Title: lrgB – Antiholin-like protein LrgB, Staphylococcus aureus

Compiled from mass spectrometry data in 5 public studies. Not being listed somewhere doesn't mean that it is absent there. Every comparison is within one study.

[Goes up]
- Staphylococcus aureus NCTC 8325 cells grown in B medium; sorafenib-resistant isolate (1st) vs wild type: 21-fold (n=4)
- ciprofloxacin-resistant Staphylococcus aureus (strain NCTC 8325 background); A549 cell infection environment vs TSB medium: quantified only in Cip-R A549 (n=3)
- Staphylococcus aureus NCTC 8325 bacteria adhered to 3D-printed Ti-6Al-4V ELI surfaces for 8 h; TiO2 nanotube surface vs plain 3D-printed titanium surface: 1.7-fold (n=3)

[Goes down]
- S. aureus Newman cultured in TSB; crizotinib (0.5x MIC, 2 h) vs untreated: 4.8-fold (n=3)
- Staphylococcus aureus NCTC 8325 cultures in exponential growth phase; 3.13 µM I16 vs DMSO, exponential phase: 2-fold (n=3)